Title: Compounds identified in fecal pellets of ChAT-Cre and TH-Cre mice before injection

Fecal pellets were collected from ChAT-Cre and TH-Cre mice, which express Cre recombinase in cholinergic and catecholaminergic neurons respectively, as part of a time course studying chemogenetic (DREADD) stimulation of gut-innervating neurons. These samples were taken the day before injection from unstimulated animals, so they serve as a baseline. Small molecules were identified by reversed-phase LC-MS/MS in positive mode with spectral library matching.

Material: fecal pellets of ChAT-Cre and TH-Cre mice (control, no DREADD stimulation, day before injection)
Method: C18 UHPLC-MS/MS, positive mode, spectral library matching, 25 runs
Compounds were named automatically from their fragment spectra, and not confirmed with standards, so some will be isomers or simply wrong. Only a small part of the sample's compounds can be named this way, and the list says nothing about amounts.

12-Ketolithocholic acid — seen in 25 of 25 runs
Phenylalanine — seen in 17 of 25 runs
Tyrosine — seen in 12 of 25 runs
Riboflavin — seen in 7 of 25 runs
3a-7,12-Diketo-cholanic acid — seen in 2 of 25 runs

Two bacterially modified bile acids appear: 12-ketolithocholic acid, matched in every sample, and 3α-hydroxy-7,12-diketocholanic acid, both products of microbial oxidation of host bile acids.